# Danio rerio setdb1a Histone-lysine N-methyltransferase SETDB1-A [Q1L8U8]

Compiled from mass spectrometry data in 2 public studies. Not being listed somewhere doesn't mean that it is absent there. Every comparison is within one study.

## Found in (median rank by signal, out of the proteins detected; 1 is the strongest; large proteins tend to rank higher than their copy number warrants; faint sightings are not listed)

embryo — rank 2200 of 3800 (1 study)
PAC2 cells — rank 2900 of 6400 (1 study)

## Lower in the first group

zebrafish PAC2 embryonic cell line cultured cells; day 28 (late stationary phase) vs day 4 (early exponential phase): 2.4x (n=3)
zebrafish PAC2 embryonic cell line cultured cells; day 18 (early stationary phase) vs day 7 (mid-exponential phase): 1.8x (n=3)